Title: Dolichyl-diphosphooligosaccharide--protein glycosyltransferase subunit STT3A (STT3A), Oryza sativa

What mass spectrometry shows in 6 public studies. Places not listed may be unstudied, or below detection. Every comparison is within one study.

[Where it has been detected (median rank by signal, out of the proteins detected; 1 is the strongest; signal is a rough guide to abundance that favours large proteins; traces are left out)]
leaf (Oryza sativa with Magnaporthe oryzae) | #420 of 2300 (1 study)
seed | #1100 of 6000 (1 study)
leaf | #1200 of 6200 (5 studies, 720 to 4100)
shoot (Oryza sativa with Rhizoctonia solani) | #1800 of 4300 (1 study)
shoot | #1900 of 4300 (1 study)